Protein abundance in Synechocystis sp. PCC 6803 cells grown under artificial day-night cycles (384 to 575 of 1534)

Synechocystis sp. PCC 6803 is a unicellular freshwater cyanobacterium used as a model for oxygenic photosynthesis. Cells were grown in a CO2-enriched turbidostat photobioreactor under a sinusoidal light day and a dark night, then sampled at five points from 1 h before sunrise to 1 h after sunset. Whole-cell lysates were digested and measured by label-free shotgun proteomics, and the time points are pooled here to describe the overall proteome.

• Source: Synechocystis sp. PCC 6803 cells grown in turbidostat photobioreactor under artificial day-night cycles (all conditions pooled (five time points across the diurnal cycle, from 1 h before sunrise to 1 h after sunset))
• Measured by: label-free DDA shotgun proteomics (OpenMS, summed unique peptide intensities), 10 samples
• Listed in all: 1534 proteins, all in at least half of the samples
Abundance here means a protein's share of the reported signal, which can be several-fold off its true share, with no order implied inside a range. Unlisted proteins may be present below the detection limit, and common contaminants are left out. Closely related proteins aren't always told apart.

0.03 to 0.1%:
Gene or accession	Protein name
alaS	Alanine--tRNA ligase
argB	Acetylglutamate kinase
aspC	Aspartate aminotransferase
bipA	Large ribosomal subunit assembly factor BipA
lpdA	Dihydrolipoyl dehydrogenase
minD	Septum site-determining protein MinD
mrp	Iron-sulfur cluster carrier protein
murD	UDP-N-acetylmuramoylalanine--D-glutamate ligase
murE	UDP-N-acetylmuramoyl-L-alanyl-D-glutamate--2,6-diaminopimelate ligase
pds	Phytoene dehydrogenase
pgl	6-phosphogluconolactonase
phaA	Acetyl-CoA acetyltransferase
purT	Formate-dependent phosphoribosylglycinamide formyltransferase
pyk1	Pyruvate kinase 1
sat	Sulfate adenylyltransferase
sll0053	
sll0395	phosphoglycerate mutase (2,3-diphosphoglycerate-dependent)
sll1053	Sll1053 protein
sll1213	
sll1221	
sll1338	Sll1338 protein
sll1769	Thylakoid protein sll1769
sll1891	Sll1891 protein
slr0039	Uncharacterized protein slr0039
slr0073	Sensory transduction histidine kinase
slr0484	histidine kinase
slr0809	
slr0841	Slr0841 protein
slr0923	Probable small ribosomal subunit protein cS23
slr1139	Thioredoxin-like protein slr1139
slr1161	Slr1161 protein
slr1177	Slr1177 protein
slr1220	Slr1220 protein
slr1266	Slr1266 protein
slr1301	Slr1301 protein
ssl2667	NifU protein
ssr2998	
thrC	Threonine synthase
trpB	Tryptophan synthase beta chain

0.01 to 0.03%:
Id	Name
acsF1	Magnesium-protoporphyrin IX monomethyl ester [oxidative] cyclase 1
apt	Adenine phosphoribosyltransferase
argJ	Arginine biosynthesis bifunctional protein ArgJ
aroB	3-dehydroquinate synthase
asd	Aspartate-semialdehyde dehydrogenase
ccaA	Carbonic anhydrase
clpP2	ATP-dependent Clp protease proteolytic subunit 2
cpcS2	Chromophore lyase CpcS/CpeS 2
crhR	RNA helicase CrhR
crtQ	Zeta-carotene desaturase
dfa3	Putative diflavin flavoprotein A 3
dnaJ1	Chaperone protein DnaJ 1
fabH	Beta-ketoacyl-[acyl-carrier-protein] synthase III
fbp	Fructose-1,6-bisphosphatase class 1
fda	Fructose-bisphosphate aldolase class 1
flpA	Protein FLAP1 homolog A
ftsH4	ATP-dependent zinc metalloprotease FtsH 4
gcvP	Glycine dehydrogenase (decarboxylating)
gltA	Citrate synthase
gltX	Glutamate--tRNA ligase
glyQ	Glycine--tRNA ligase alpha subunit
gpsA	Glycerol-3-phosphate dehydrogenase [NAD(P)+]
gpx1	Hydroperoxy fatty acid reductase gpx1
gyrA	DNA gyrase subunit A
hisA	1-(5-phosphoribosyl)-5-[(5-phosphoribosylamino)methylideneamino] imidazole-4-carboxamide isomerase
hisC	Histidinol-phosphate aminotransferase
hisD	Histidinol dehydrogenase
hom	Homoserine dehydrogenase
hpf	Ribosome hibernation promotion factor
ilvH	Acetolactate synthase small subunit
leuC	3-isopropylmalate dehydratase large subunit
leuD	3-isopropylmalate dehydratase small subunit
lpxA	Acyl-[acyl-carrier-protein]--UDP-N-acetylglucosamine O-acyltransferase
lpxB	Lipid-A-disaccharide synthase
lysA	Diaminopimelate decarboxylase
lysS	Lysine--tRNA ligase
metG	Methionine--tRNA ligase
mutS	DNA mismatch repair protein MutS
ndhA	NAD(P)H-quinone oxidoreductase subunit 1
ndhJ	NAD(P)H-quinone oxidoreductase subunit J
ndhN	NAD(P)H-quinone oxidoreductase subunit N
nhaS1	Low-affinity Na(+)/H(+) antiporter NhaS1
nrtA	Nitrate/nitrite binding protein NrtA
pbsA1	Heme oxygenase 1
psb27	Photosystem II lipoprotein Psb27
psbP	CyanoP
purD	Phosphoribosylamine--glycine ligase
rnj	Ribonuclease J
rpmB	Large ribosomal subunit protein bL28
rpsF	Small ribosomal subunit protein bS6
rpsM	Small ribosomal subunit protein uS13
rre1	Response regulator Rre1
rub	Rubredoxin
secD	Protein translocase subunit SecD
sll0039	CheY subfamily
sll0064	Sll0064 protein
sll0227	Probable peptidyl-prolyl cis-trans isomerase sll0227
sll0319	Sll0319 protein
sll0374	
sll0513	Sll0513 protein
sll0602	Sll0602 protein
sll0755	Putative peroxiredoxin sll0755
sll0764	
sll0828	Putative amidase
sll0923	
sll0997	Probable thylakoid lumen protein sll0997
sll1109	Sll1109 protein
sll1178	Uncharacterized protein sll1178
sll1180	
sll1226	
sll1270	
sll1292	CheY subfamily
sll1298	Putative carboxymethylenebutenolidase
sll1306	Sll1306 protein
sll1314	
sll1453	
sll1456	Sll1456 protein
sll1530	Sll1530 protein
sll1537	Sll1537 protein
sll1581	
sll1680	peptide-methionine (R)-S-oxide reductase
sll1694	
sll1775	Sll1775 protein
sll1830	Sll1830 protein
sll5080	Non-heme chloroperoxidase
slr0051	
slr0074	Iron-sulfur cluster assembly SufBD family protein slr0074
slr0079	
slr0147	Slr0147 protein
slr0148	Ferredoxin
slr0149	Slr0149 protein
slr0151	Slr0151 protein
slr0208	peptidylprolyl isomerase
slr0229	Uncharacterized oxidoreductase slr0229
slr0369	Cation or drug efflux system protein
slr0398	Slr0398 protein
slr0442	Slr0442 protein
slr0443	Slr0443 protein
slr0447	
slr0569	Slr0569 protein
slr0583	Slr0583 protein
slr0600	Slr0600 protein
slr0609	47 kD protein
slr0645	Slr0645 protein
slr0659	
slr0692	
slr0835	
slr0942	Aldo/keto reductase slr0942
slr1042	CheY subfamily
slr1098	Slr1098 protein
slr1104	Slr1104 protein
slr1124	
slr1140	3-amino-5-hydroxybenzoic acid synthase
slr1173	Slr1173 protein
slr1208	Short-chain alcohol dehydrogenase family
slr1223	Epimerase family protein slr1223
slr1273	Slr1273 protein
slr1334	Slr1334 protein
slr1338	Slr1338 protein
slr1363	Slr1363 protein
slr1406	Slr1406 protein
slr1409	WD repeat-containing protein slr1409
slr1410	Uncharacterized WD repeat-containing protein slr1410
slr1431	Slr1431 protein
slr1557	Slr1557 protein
slr1590	Slr1590 protein
slr1618	Slr1618 protein
slr1668	Slr1668 protein
slr1694	Activator of photopigment and puc expression
slr1702	Slr1702 protein
slr1763	Slr1763 protein
slr1768	Slr1768 protein
slr1852	Slr1852 protein
slr1962	Slr1962 protein
slr1970	Slr1970 protein
slr2018	Slr2018 protein
slr2072	
slr2088	
slr2144	Slr2144 protein
slr9201	
ssl0242	Ssl0242 protein
ssl0352	Ssl0352 protein
ssl0467	Ssl0467 protein
ssl2595	Ssl2595 protein
ssr1480	RNA-binding protein
ssr3402	Uncharacterized protein ssr3402
topA	DNA topoisomerase 1
trpD	Anthranilate phosphoribosyltransferase
trpE	Anthranilate synthase component 1
tyrS	Tyrosine--tRNA ligase
ycf3	Photosystem I assembly protein Ycf3
ycf39	Photosystem II assembly factor Ycf39
zam	Acetazolamide conferring resistance protein zam